# Equus caballus MRPL44 (mitochondrial ribosomal protein L44)

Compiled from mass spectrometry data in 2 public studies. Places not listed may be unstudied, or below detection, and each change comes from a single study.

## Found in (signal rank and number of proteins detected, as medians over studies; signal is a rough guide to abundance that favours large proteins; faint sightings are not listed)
• left ventricle [no. 2100 of 3600 (2 studies, 1900 to 2300)]
• left atrium [no. 2200 of 3800 (2 studies, 2100 to 2300)]
• right ventricle [no. 2500 of 4600 (1 study)]
• right atrium [no. 3100 of 4800 (1 study)]